# Protein content of human Suit-2 pancreatic carcinoma cells (1 to 356 of 2493)

Suit-2 is a human pancreatic carcinoma cell line derived from a liver metastasis. The cells were grown in RPMI medium with fetal bovine serum, lysed in urea buffer, digested with trypsin and measured by label-free mass spectrometry within a panel of pancreatic cancer lines used to study tyrosine kinase signalling and focal adhesion kinase.

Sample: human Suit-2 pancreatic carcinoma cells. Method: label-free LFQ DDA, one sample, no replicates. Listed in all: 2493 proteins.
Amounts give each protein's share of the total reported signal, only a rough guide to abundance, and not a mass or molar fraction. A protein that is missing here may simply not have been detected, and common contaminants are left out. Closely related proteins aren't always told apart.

| Gene name | Protein id | Protein | Share (%) |
| --- | --- | --- | --- |
| ACTB | P60709 | Actin, cytoplasmic 1 | 3.8 |
| VIM | P08670 | Vimentin | 3.6 |
| KRT8 | P05787 | Keratin, type II cytoskeletal 8 | 2.4 |
| GAPDH | P04406 | Glyceraldehyde-3-phosphate dehydrogenase | 1.8 |
| HSP90AA1 | P07900 | Heat shock protein HSP 90-alpha | 1.8 |
| HSPA8 | P11142 | Heat shock cognate 71 kDa protein | 1.6 |
| PKM | P14618 | Pyruvate kinase PKM | 1.2 |
| EEF1A1/EEF1A1P5 | P68104 | Elongation factor 1-alpha 1 | 1.2 |
| TMSB4X | P62328 | Thymosin beta-4 | 1.2 |
| TUBA1B | P68363 | Tubulin alpha-1B chain | 1.1 |
| KRT18 | P05783 | Keratin, type I cytoskeletal 18 | 1.1 |
| PRDX1 | Q06830 | Peroxiredoxin-1 | 1 |
| ANXA2/ANXA2P2 | P07355 | Annexin A2 | 0.99 |
| TUBB4B | P68371 | Tubulin beta-4B chain | 0.96 |
| ENO1 | P06733 | Alpha-enolase | 0.94 |
| FLNB | O75369 | Filamin-B | 0.89 |
| PPIA | P62937 | Peptidyl-prolyl cis-trans isomerase A | 0.87 |
| LDHA | P00338 | L-lactate dehydrogenase A chain | 0.85 |
| EEF2 | P13639 | Elongation factor 2 | 0.8 |
| H2BC9/H2BC18/H2BC13/… | Q93079 | Histone H2B type 1-H | 0.75 |
| ALDOA | P04075 | Fructose-bisphosphate aldolase A | 0.75 |
| AHNAK | Q09666 | Neuroblast differentiation-associated protein AHNAK | 0.73 |
| HSPD1 | P10809 | 60 kDa heat shock protein, mitochondrial | 0.71 |
| PLEC | Q15149 | Plectin | 0.7 |
| HSP90AB1 | P08238 | Heat shock protein HSP 90-beta | 0.65 |
| H2AC14/H2AC12/H2AJ/… | Q99878 | Histone H2A type 1-J | 0.64 |
| TPI1 | P60174 | Triosephosphate isomerase | 0.61 |
| HNRNPA1/HNRNPA1L2 | P09651 | Heterogeneous nuclear ribonucleoprotein A1 | 0.58 |
| FLNA | P21333 | Filamin-A | 0.57 |
| CFL1 | P23528 | Cofilin-1 | 0.56 |
| CLTC | Q00610 | Clathrin heavy chain 1 | 0.56 |
| HNRNPA2B1 | P22626 | Heterogeneous nuclear ribonucleoproteins A2/B1 | 0.55 |
| CSE1L | P55060 | Exportin-2 | 0.55 |
| LMNA | P02545 | Prelamin-A/C | 0.54 |
| NPM1 | P06748 | Nucleophosmin | 0.51 |
| LDHB | P07195 | L-lactate dehydrogenase B chain | 0.51 |
| MYH9 | P35579 | Myosin-9 | 0.5 |
| TKT | P29401 | Transketolase | 0.49 |
| ACTN4 | O43707 | Alpha-actinin-4 | 0.49 |
| YWHAZ | P63104 | 14-3-3 protein zeta/delta | 0.49 |
| H4C1 | P62805 | Histone H4 | 0.43 |
| HSPA9 | P38646 | Stress-70 protein, mitochondrial | 0.42 |
| HNRNPK | P61978 | Heterogeneous nuclear ribonucleoprotein K | 0.41 |
| NME2 | P22392 | Nucleoside diphosphate kinase B | 0.41 |
| HSPA5 | P11021 | Endoplasmic reticulum chaperone BiP | 0.4 |
| NOL8 | Q76FK4 | Nucleolar protein 8 | 0.39 |
| HSP90B1 | P14625 | Endoplasmin | 0.38 |
| NCL | P19338 | Nucleolin | 0.36 |
| VCL | P18206 | Vinculin | 0.35 |
| YWHAE | P62258 | 14-3-3 protein epsilon | 0.35 |
| CALM1 | E7EMB3 | Calmodulin | 0.33 |
| GSTP1 | P09211 | Glutathione S-transferase P | 0.33 |
| PGK1 | P00558 | Phosphoglycerate kinase 1 | 0.33 |
| PFN1 | P07737 | Profilin-1 | 0.32 |
| EIF4A1 | P60842 | Eukaryotic initiation factor 4A-I | 0.3 |
| FASN | P49327 | Fatty acid synthase | 0.29 |
| PGAM1 | P18669 | Phosphoglycerate mutase 1 | 0.26 |
| RACK1 | P63244 | Small ribosomal subunit protein RACK1 | 0.26 |
| CALR | P27797 | Calreticulin | 0.26 |
| RPL4 | P36578 | Large ribosomal subunit protein uL4 | 0.26 |
| EZR | P15311 | Ezrin | 0.26 |
| KRT19 | P08727 | Keratin, type I cytoskeletal 19 | 0.26 |
| SLC25A5 | P05141 | ADP/ATP translocase 2 | 0.25 |
| HNRNPU | Q00839 | Heterogeneous nuclear ribonucleoprotein U | 0.25 |
| DPYSL3 | Q14195 | Dihydropyrimidinase-related protein 3 | 0.24 |
| HSPE1 | P61604 | 10 kDa heat shock protein, mitochondrial | 0.24 |
| ATP5F1B | P06576 | ATP synthase F(1) complex subunit beta, mitochondrial | 0.24 |
| MYOF | Q9NZM1 | Myoferlin | 0.24 |
| YBX1 | P67809 | Y-box-binding protein 1 | 0.24 |
| CLIC1 | O00299 | Chloride intracellular channel protein 1 | 0.24 |
| MSN | P26038 | Moesin | 0.23 |
| EIF5A/EIF5AL1/EIF5A2 | P63241 | Eukaryotic translation initiation factor 5A-1 | 0.23 |
| ANXA4 | P09525 | Annexin A4 | 0.23 |
| S100A4 | P26447 | Protein S100-A4 | 0.22 |
| MDH2 | P40926 | Malate dehydrogenase, mitochondrial | 0.22 |
| TPM3 | P06753 | Tropomyosin alpha-3 chain | 0.22 |
| HSPA1A | P08107 | Heat shock 70 kDa protein 1A/1B | 0.21 |
| PABPC1 | P11940 | Polyadenylate-binding protein 1 | 0.21 |
| RPLP2 | P05387 | Large ribosomal subunit protein P2 | 0.21 |
| RPS8 | P62241 | Small ribosomal subunit protein eS8 | 0.21 |
| RPL6 | Q02878 | Large ribosomal subunit protein eL6 | 0.21 |
| PYGB | P11216 | Glycogen phosphorylase, brain form | 0.2 |
| RPS3A | P61247 | Small ribosomal subunit protein eS1 | 0.2 |
| STIP1 | P31948 | Stress-induced-phosphoprotein 1 | 0.2 |
| VDAC1 | P21796 | Non-selective voltage-gated ion channel VDAC1 | 0.2 |
| CCT2 | P78371 | T-complex protein 1 subunit beta | 0.19 |
| SPTBN1 | Q01082 | Spectrin beta chain, non-erythrocytic 1 | 0.19 |
| TUBB | P07437 | Tubulin beta chain | 0.19 |
| EEF1G | P26641 | Elongation factor 1-gamma | 0.19 |
| RPS3 | P23396 | Small ribosomal subunit protein uS3 | 0.19 |
| PDIA3 | P30101 | Protein disulfide-isomerase A3 | 0.19 |
| HMGB1 | P09429 | High mobility group protein B1 | 0.19 |
| RPL3 | P39023 | Large ribosomal subunit protein uL3 | 0.18 |
| HNRNPC | P07910 | Heterogeneous nuclear ribonucleoproteins C1/C2 | 0.18 |
| YWHAB | P31946 | 14-3-3 protein beta/alpha | 0.18 |
| PA2G4 | Q9UQ80 | Proliferation-associated protein 2G4 | 0.18 |
| CCT8 | P50990 | T-complex protein 1 subunit theta | 0.18 |
| TCP1 | P17987 | T-complex protein 1 subunit alpha | 0.18 |
| LRPPRC | P42704 | Leucine-rich PPR motif-containing protein, mitochondrial | 0.18 |
| CCT5 | P48643 | T-complex protein 1 subunit epsilon | 0.18 |
| DPYSL2 | Q16555 | Dihydropyrimidinase-related protein 2 | 0.18 |
| P4HB | P07237 | Protein disulfide-isomerase | 0.18 |
| PRKDC | P78527 | DNA-dependent protein kinase catalytic subunit | 0.18 |
| RPL7 | P18124 | Large ribosomal subunit protein uL30 | 0.18 |
| CCT3 | P49368 | T-complex protein 1 subunit gamma | 0.18 |
| DYNC1H1 | Q14204 | Cytoplasmic dynein 1 heavy chain 1 | 0.18 |
| CD44 | P16070 | CD44 antigen | 0.18 |
| EEF1D | P29692 | Elongation factor 1-delta | 0.17 |
| VCP | P55072 | Transitional endoplasmic reticulum ATPase | 0.17 |
| ANXA1 | P04083 | Annexin A1 | 0.17 |
| RPS12 | P25398 | Small ribosomal subunit protein eS12 | 0.17 |
| SFPQ | P23246 | Splicing factor, proline- and glutamine-rich | 0.17 |
| RPSA | P08865 | Small ribosomal subunit protein uS2 | 0.17 |
| DDX5 | P17844 | Probable ATP-dependent RNA helicase DDX5 | 0.17 |
| PDIA4 | P13667 | Protein disulfide-isomerase A4 | 0.17 |
| PARK7 | Q99497 | Parkinson disease protein 7 | 0.17 |
| RPL7A | P62424 | Large ribosomal subunit protein eL8 | 0.16 |
| SPTAN1 | Q13813 | Spectrin alpha chain, non-erythrocytic 1 | 0.16 |
| AHCY | P23526 | Adenosylhomocysteinase | 0.16 |
| KPNB1 | Q14974 | Importin subunit beta-1 | 0.16 |
| ATP5F1A | P25705 | ATP synthase F(1) complex subunit alpha, mitochondrial | 0.16 |
| HSPA4 | P34932 | Heat shock 70 kDa protein 4 | 0.16 |
| HNRNPM | P52272 | Heterogeneous nuclear ribonucleoprotein M | 0.16 |
| HNRNPA3 | P51991 | Heterogeneous nuclear ribonucleoprotein A3 | 0.16 |
| RPL5 | P46777 | Large ribosomal subunit protein uL18 | 0.15 |
| RAN | P62826 | GTP-binding nuclear protein Ran | 0.15 |
| RPL18 | Q07020 | Large ribosomal subunit protein eL18 | 0.15 |
| HNRNPL | P14866 | Heterogeneous nuclear ribonucleoprotein L | 0.15 |
| RPS4X | P62701 | Small ribosomal subunit protein eS4, X isoform | 0.14 |
| RPL10A | P62906 | Large ribosomal subunit protein uL1 | 0.14 |
| S100A6 | P06703 | Protein S100-A6 | 0.14 |
| HNRNPH1 | P31943 | Heterogeneous nuclear ribonucleoprotein H | 0.14 |
| TUFM | P49411 | Elongation factor Tu, mitochondrial | 0.14 |
| SOD1 | P00441 | Superoxide dismutase [Cu-Zn] | 0.14 |
| HNRNPD | Q14103 | Heterogeneous nuclear ribonucleoprotein D0 | 0.14 |
| CCT6A | P40227 | T-complex protein 1 subunit zeta | 0.14 |
| RPL12 | P30050 | Large ribosomal subunit protein uL11 | 0.14 |
| RPLP0/RPLP0P6 | P05388 | Large ribosomal subunit protein uL10 | 0.13 |
| DHX9 | Q08211 | ATP-dependent RNA helicase A | 0.13 |
| RPL13 | P26373 | Large ribosomal subunit protein eL13 | 0.13 |
| UBA1 | P22314 | Ubiquitin-like modifier-activating enzyme 1 | 0.13 |
| HSPH1 | Q92598 | Heat shock protein 105 kDa | 0.13 |
| GDI2 | P50395 | Rab GDP dissociation inhibitor beta | 0.13 |
| ILF3 | Q12906 | Interleukin enhancer-binding factor 3 | 0.13 |
| MTHFD1 | P11586 | C-1-tetrahydrofolate synthase, cytoplasmic | 0.13 |
| PRDX3 | P30048 | Thioredoxin-dependent peroxide reductase, mitochondrial | 0.13 |
| CANX | P27824 | Calnexin | 0.13 |
| CCT7 | Q99832 | T-complex protein 1 subunit eta | 0.12 |
| NONO | Q15233 | Non-POU domain-containing octamer-binding protein | 0.12 |
| FKBP4 | Q02790 | Peptidyl-prolyl cis-trans isomerase FKBP4 | 0.12 |
| PTBP1 | P26599 | Polypyrimidine tract-binding protein 1 | 0.12 |
| RPL27 | P61353 | Large ribosomal subunit protein eL27 | 0.12 |
| RPS27A/UBA52/UBB/… | P62979 | Ubiquitin-ribosomal protein eS31 fusion protein | 0.11 |
| PCBP2 | Q15366 | Poly(rC)-binding protein 2 | 0.11 |
| PSMD2 | Q13200 | 26S proteasome non-ATPase regulatory subunit 2 | 0.11 |
| SYNCRIP | O60506 | Heterogeneous nuclear ribonucleoprotein Q | 0.11 |
| RPS18 | P62269 | Small ribosomal subunit protein uS13 | 0.11 |
| CCT4 | P50991 | T-complex protein 1 subunit delta | 0.11 |
| MATR3 | P43243 | Matrin-3 | 0.11 |
| HSPB1 | P04792 | Heat shock protein beta-1 | 0.11 |
| GANAB | Q14697 | Neutral alpha-glucosidase AB | 0.11 |
| HNRNPF | P52597 | Heterogeneous nuclear ribonucleoprotein F | 0.1 |
| WDR1 | O75083 | WD repeat-containing protein 1 | 0.1 |
| PRDX6 | P30041 | Peroxiredoxin-6 | 0.1 |
| PPA1 | Q15181 | Inorganic pyrophosphatase | 0.1 |
| DDX39B | Q13838 | Spliceosome RNA helicase DDX39B | 0.1 |
| CACYBP | Q9HB71 | Calcyclin-binding protein | 0.1 |
| RPS9 | P46781 | Small ribosomal subunit protein uS4 | 0.1 |
| TMSB10 | P63313 | Thymosin beta-10 | 0.1 |
| RPL10 | P27635 | Large ribosomal subunit protein uL16 | 0.1 |
| YWHAQ | P27348 | 14-3-3 protein theta | 0.1 |
| TLN1 | Q9Y490 | Talin-1 | 0.1 |
| XRCC6 | P12956 | X-ray repair cross-complementing protein 6 | 0.1 |
| SND1 | Q7KZF4 | Staphylococcal nuclease domain-containing protein 1 | 0.099 |
| PTGES3 | Q15185 | Prostaglandin E synthase 3 | 0.099 |
| HINT1 | P49773 | Adenosine 5'-monophosphoramidase HINT1 | 0.098 |
| TUBB8 | Q3ZCM7 | Tubulin beta-8 chain | 0.098 |
| LGALS1 | P09382 | Galectin-1 | 0.098 |
| LMNB1 | P20700 | Lamin-B1 | 0.098 |
| RANBP1 | P43487 | Ran-specific GTPase-activating protein | 0.098 |
| EIF4G1 | Q04637 | Eukaryotic translation initiation factor 4 gamma 1 | 0.098 |
| IMPDH2 | P12268 | Inosine-5'-monophosphate dehydrogenase 2 | 0.098 |
| PCBP1 | Q15365 | Poly(rC)-binding protein 1 | 0.097 |
| RPS2 | P15880 | Small ribosomal subunit protein uS5 | 0.097 |
| ACLY | P53396 | ATP-citrate synthase | 0.097 |
| MYL6 | P60660 | Myosin light polypeptide 6 | 0.097 |
| S100A10 | P60903 | Protein S100-A10 | 0.096 |
| RPL15 | P61313 | Large ribosomal subunit protein eL15 | 0.095 |
| SERBP1 | Q8NC51 | SERPINE1 mRNA-binding protein 1 | 0.093 |
| COTL1 | Q14019 | Coactosin-like protein | 0.093 |
| SET | Q01105 | Protein SET | 0.093 |
| IPO5 | O00410 | Importin-5 | 0.092 |
| RPS13 | P62277 | Small ribosomal subunit protein uS15 | 0.092 |
| VDAC2 | P45880 | Non-selective voltage-gated ion channel VDAC2 | 0.092 |
| PPIB | P23284 | Peptidyl-prolyl cis-trans isomerase B | 0.091 |
| GLUD1/GLUD2 | P00367 | Glutamate dehydrogenase 1, mitochondrial | 0.091 |
| CTTN | Q14247 | Src substrate cortactin | 0.09 |
| RPS20 | P60866 | Small ribosomal subunit protein uS10 | 0.09 |
| G3BP1 | Q13283 | Ras GTPase-activating protein-binding protein 1 | 0.09 |
| RPS27 | P42677 | Small ribosomal subunit protein eS27 | 0.089 |
| NUMA1 | Q14980 | Nuclear mitotic apparatus protein 1 | 0.089 |
| PAICS | P22234 | Bifunctional phosphoribosylaminoimidazole carboxylase/phosphoribosylaminoimidazole succinocarboxamide synthetase | 0.089 |
| AKR1C1 | Q04828 | Aldo-keto reductase family 1 member C1 | 0.089 |
| NAP1L1 | P55209 | Nucleosome assembly protein 1-like 1 | 0.088 |
| TXN | P10599 | Thioredoxin | 0.088 |
| ACTN1 | P12814 | Alpha-actinin-1 | 0.088 |
| CAP1 | Q01518 | Adenylyl cyclase-associated protein 1 | 0.088 |
| HYOU1 | Q9Y4L1 | Hypoxia up-regulated protein 1 | 0.087 |
| RPS19 | P39019 | Small ribosomal subunit protein eS19 | 0.087 |
| XRCC5 | P13010 | X-ray repair cross-complementing protein 5 | 0.087 |
| PSME1 | Q06323 | Proteasome activator complex subunit 1 | 0.087 |
| FSCN1 | Q16658 | Fascin | 0.087 |
| RPL32 | P62910 | Large ribosomal subunit protein eL32 | 0.086 |
| ITGB4 | P16144 | Integrin beta-4 | 0.086 |
| GPI | P06744 | Glucose-6-phosphate isomerase | 0.085 |
| GOT2 | P00505 | Aspartate aminotransferase, mitochondrial | 0.085 |
| RPS14 | P62263 | Small ribosomal subunit protein uS11 | 0.085 |
| PHB1 | P35232 | Prohibitin 1 | 0.084 |
| PDIA6 | Q15084 | Protein disulfide-isomerase A6 | 0.084 |
| ATIC | P31939 | Bifunctional purine biosynthesis protein ATIC | 0.083 |
| POP1 | Q99575 | Ribonucleases P/MRP protein subunit POP1 | 0.083 |
| RPL8 | P62917 | Large ribosomal subunit protein uL2 | 0.082 |
| PTMA | P06454 | Prothymosin alpha | 0.082 |
| RPL23A | P62750 | Large ribosomal subunit protein uL23 | 0.082 |
| EIF3A | Q14152 | Eukaryotic translation initiation factor 3 subunit A | 0.081 |
| EIF2S3/EIF2S3B | P41091 | Eukaryotic translation initiation factor 2 subunit 3 | 0.08 |
| KHSRP | Q92945 | Far upstream element-binding protein 2 | 0.08 |
| ARHGDIA | P52565 | Rho GDP-dissociation inhibitor 1 | 0.08 |
| HMGB2 | P26583 | High mobility group protein B2 | 0.079 |
| ARRB1 | P49407 | Beta-arrestin-1 | 0.079 |
| ACAT1 | P24752 | Acetyl-CoA acetyltransferase, mitochondrial | 0.079 |
| RBMX | P38159 | RNA-binding motif protein, X chromosome | 0.078 |
| A6NN80 | A6NN80 |  | 0.078 |
| OLA1 | Q9NTK5 | Obg-like ATPase 1 | 0.078 |
| RPS11 | P62280 | Small ribosomal subunit protein uS17 | 0.078 |
| GTF3C1 | Q12789 | General transcription factor 3C polypeptide 1 | 0.077 |
| PEBP1 | P30086 | Phosphatidylethanolamine-binding protein 1 | 0.075 |
| H3C15/H3-4/H3-3A/… | Q71DI3 | Histone H3.2 | 0.075 |
| PSMA1 | P25786 | Proteasome subunit alpha type-1 | 0.074 |
| EEF1B2 | P24534 | Elongation factor 1-beta | 0.073 |
| MIF | P14174 | Macrophage migration inhibitory factor | 0.073 |
| RPL17 | P18621 | Large ribosomal subunit protein uL22 | 0.072 |
| AHSA1 | O95433 | Activator of 90 kDa heat shock protein ATPase homolog 1 | 0.072 |
| RPS15A | P62244 | Small ribosomal subunit protein uS8 | 0.072 |
| CD59 | P13987 | CD59 glycoprotein | 0.071 |
| PFKP | Q01813 | ATP-dependent 6-phosphofructokinase, platelet type | 0.07 |
| SLC3A2 | P08195 | Amino acid transporter heavy chain SLC3A2 | 0.069 |
| ATP1A1 | P05023 | Sodium/potassium-transporting ATPase subunit alpha-1 | 0.069 |
| IQGAP1 | P46940 | Ras GTPase-activating-like protein IQGAP1 | 0.069 |
| RPL27A | P46776 | Large ribosomal subunit protein uL15 | 0.068 |
| TAGLN2 | P37802 | Transgelin-2 | 0.068 |
| RPS25 | P62851 | Small ribosomal subunit protein eS25 | 0.068 |
| EIF3B | P55884 | Eukaryotic translation initiation factor 3 subunit B | 0.068 |
| ANXA5 | P08758 | Annexin A5 | 0.067 |
| CBR1 | P16152 | Carbonyl reductase [NADPH] 1 | 0.066 |
| HADHA | P40939 | Trifunctional enzyme subunit alpha, mitochondrial | 0.066 |
| PPP2R1A | P30153 | Serine/threonine-protein phosphatase 2A 65 kDa regulatory subunit A alpha isoform | 0.066 |
| ACAD9 | Q9H845 | Complex I assembly factor ACAD9, mitochondrial | 0.065 |
| RPN1 | P04843 | Dolichyl-diphosphooligosaccharide--protein glycosyltransferase subunit 1 | 0.065 |
| SNRPD2 | P62316 | Small nuclear ribonucleoprotein Sm D2 | 0.065 |
| TALDO1 | P37837 | Transaldolase | 0.065 |
| HLA-A | P04439 | HLA class I histocompatibility antigen, A alpha chain | 0.064 |
| ITGB1 | P05556 | Integrin beta-1 | 0.064 |
| H2BC17/H2BC26/H2BC21/… | P23527 | Histone H2B type 1-O | 0.064 |
| RPS16 | P62249 | Small ribosomal subunit protein uS9 | 0.064 |
| PSAT1 | Q9Y617 | Phosphoserine aminotransferase | 0.064 |
| HMGA1 | P17096 | High mobility group protein HMG-I/HMG-Y | 0.064 |
| PLIN3 | O60664 | Perilipin-3 | 0.064 |
| TRIM28 | Q13263 | Transcription intermediary factor 1-beta | 0.063 |
| UGDH | O60701 | UDP-glucose 6-dehydrogenase | 0.063 |
| S100A11 | P31949 | Protein S100-A11 | 0.063 |
| RPL9 | P32969 | Large ribosomal subunit protein uL6 | 0.063 |
| EIF4B | P23588 | Eukaryotic translation initiation factor 4B | 0.063 |
| TBCA | O75347 | Tubulin-specific chaperone A | 0.063 |
| FUS | P35637 | RNA-binding protein FUS | 0.063 |
| RPL26L1 | Q9UNX3 | Ribosomal protein uL24-like | 0.062 |
| GSTO1 | P78417 | Glutathione S-transferase omega-1 | 0.062 |
| PHGDH | O43175 | D-3-phosphoglycerate dehydrogenase | 0.062 |
| SEPTIN2 | Q15019 | Septin-2 | 0.06 |
| DDX3X/DDX3Y | O00571 | ATP-dependent RNA helicase DDX3X | 0.06 |
| PHB2 | Q99623 | Prohibitin-2 | 0.06 |
| RHOA | P61586 | Transforming protein RhoA | 0.06 |
| TARS1 | P26639 | Threonine--tRNA ligase 1, cytoplasmic | 0.06 |
| OAT | P04181 | Ornithine aminotransferase, mitochondrial | 0.06 |
| MDH1 | P40925 | Malate dehydrogenase, cytoplasmic | 0.06 |
| ARF1/ARF3 | P84077 | ADP-ribosylation factor 1 | 0.059 |
| HNRNPAB | Q99729 | Heterogeneous nuclear ribonucleoprotein A/B | 0.059 |
| FABP5 | Q01469 | Fatty acid-binding protein 5 | 0.058 |
| EIF3C/EIF3CL | Q99613 | Eukaryotic translation initiation factor 3 subunit C | 0.058 |
| SDHA | P31040 | Succinate dehydrogenase [ubiquinone] flavoprotein subunit, mitochondrial | 0.058 |
| PSMA7 | O14818 | Proteasome subunit alpha type-7 | 0.058 |
| IMMT | Q16891 | MICOS complex subunit MIC60 | 0.058 |
| SEPTIN9 | Q9UHD8 | Septin-9 | 0.057 |
| FUBP1 | Q96AE4 | Far upstream element-binding protein 1 | 0.057 |
| SRSF1 | Q07955 | Serine/arginine-rich splicing factor 1 | 0.057 |
| RUVBL1 | Q9Y265 | RuvB-like 1 | 0.057 |
| RNH1 | P13489 | Ribonuclease inhibitor | 0.057 |
| SF3B2 | Q13435 | Splicing factor 3B subunit 2 | 0.056 |
| RPS7 | P62081 | Small ribosomal subunit protein eS7 | 0.056 |
| ACTA1/ACTC1/ACTG2/… | P68133 | Actin, alpha skeletal muscle | 0.056 |
| ANXA11 | P50995 | Annexin A11 | 0.056 |
| KIF5B | P33176 | Kinesin-1 heavy chain | 0.056 |
| GMPS | P49915 | GMP synthase [glutamine-hydrolyzing] | 0.055 |
| RPL21 | P46778 | Large ribosomal subunit protein eL21 | 0.055 |
| TFRC | P02786 | Transferrin receptor protein 1 | 0.055 |
| HNRNPA0 | Q13151 | Heterogeneous nuclear ribonucleoprotein A0 | 0.055 |
| RPL11 | P62913 | Large ribosomal subunit protein uL5 | 0.055 |
| PSMA5 | P28066 | Proteasome subunit alpha type-5 | 0.055 |
| ARCN1 | P48444 | Coatomer subunit delta | 0.054 |
| NASP | P49321 | Nuclear autoantigenic sperm protein | 0.054 |
| HNRNPR | O43390 | Heterogeneous nuclear ribonucleoprotein R | 0.054 |
| GLO1 | Q04760 | Lactoylglutathione lyase | 0.054 |
| PDLIM1 | O00151 | PDZ and LIM domain protein 1 | 0.054 |
| SLIRP | Q9GZT3 | SRA stem-loop-interacting RNA-binding protein, mitochondrial | 0.054 |
| TUBB2B | Q9BVA1 | Tubulin beta-2B chain | 0.054 |
| RARS1 | P54136 | Arginine--tRNA ligase, cytoplasmic | 0.054 |
| UQCRC1 | P31930 | Cytochrome b-c1 complex subunit 1, mitochondrial | 0.053 |
| CS | O75390 | Citrate synthase, mitochondrial | 0.053 |
| GART | P22102 | Trifunctional purine biosynthetic protein adenosine-3 | 0.053 |
| ALDH1A3 | P47895 | Retinaldehyde dehydrogenase 3 | 0.053 |
| PPP1CA | P62136 | Serine/threonine-protein phosphatase PP1-alpha catalytic subunit | 0.053 |
| PSAP | P07602 | Prosaposin | 0.053 |
| AARS1 | P49588 | Alanine--tRNA ligase, cytoplasmic | 0.053 |
| RPL30 | P62888 | Large ribosomal subunit protein eL30 | 0.053 |
| PLS3 | P13797 | Plastin-3 | 0.053 |
| PSMC2 | P35998 | 26S proteasome regulatory subunit 7 | 0.053 |
| PGD | P52209 | 6-phosphogluconate dehydrogenase, decarboxylating | 0.052 |
| NACA | E9PAV3 | Nascent polypeptide-associated complex subunit alpha, muscle-specific form | 0.052 |
| RUVBL2 | Q9Y230 | RuvB-like 2 | 0.052 |
| ILF2 | Q12905 | Interleukin enhancer-binding factor 2 | 0.052 |
| STRAP | Q9Y3F4 | Serine-threonine kinase receptor-associated protein | 0.052 |
| KIF20A | O95235 | Kinesin-like protein KIF20A | 0.052 |
| RBBP7 | Q16576 | Histone-binding protein RBBP7 | 0.052 |
| MTAP | Q13126 | S-methyl-5'-thioadenosine phosphorylase | 0.051 |
| PRPF8 | Q6P2Q9 | Pre-mRNA-processing-splicing factor 8 | 0.051 |
| RPL22 | P35268 | Large ribosomal subunit protein eL22 | 0.051 |
| GARS1 | P41250 | Glycine--tRNA ligase | 0.051 |
| MYL12A/MYL12B | P19105 | Myosin regulatory light chain 12A | 0.051 |
| ATP2A2 | P16615 | Sarcoplasmic/endoplasmic reticulum calcium ATPase 2 | 0.051 |
| EIF4H | Q15056 | Eukaryotic translation initiation factor 4H | 0.051 |
| PDCD6IP | Q8WUM4 | Programmed cell death 6-interacting protein | 0.05 |
| NPEPPS | P55786 | Puromycin-sensitive aminopeptidase | 0.05 |
| CLTA | P09496 | Clathrin light chain A | 0.05 |
| HDLBP | Q00341 | Vigilin | 0.05 |
| KARS1 | Q15046 | Lysine--tRNA ligase | 0.05 |
| EPRS1 | P07814 | Bifunctional glutamate/proline--tRNA ligase | 0.05 |
| RPL31 | P62899 | Large ribosomal subunit protein eL31 | 0.05 |
| PCNA | P12004 | Proliferating cell nuclear antigen | 0.05 |
| SRSF3 | P84103 | Serine/arginine-rich splicing factor 3 | 0.05 |
| CSDE1 | O75534 | Cold shock domain-containing protein E1 | 0.049 |
| COPB1 | P53618 | Coatomer subunit beta | 0.049 |
| CHORDC1 | Q9UHD1 | Cysteine and histidine-rich domain-containing protein 1 | 0.049 |
| SERPINH1 | P50454 | Serpin H1 | 0.049 |
| CALU | O43852 | Calumenin | 0.048 |
| COPA | P53621 | Coatomer subunit alpha | 0.048 |
| RBBP4 | Q09028 | Histone-binding protein RBBP4 | 0.048 |

Vimentin ranks second only to actin, while keratins 8 and 18 are also abundant, so the line co-expresses mesenchymal and epithelial intermediate filaments. Vinculin, a focal adhesion component, appears among the abundant proteins.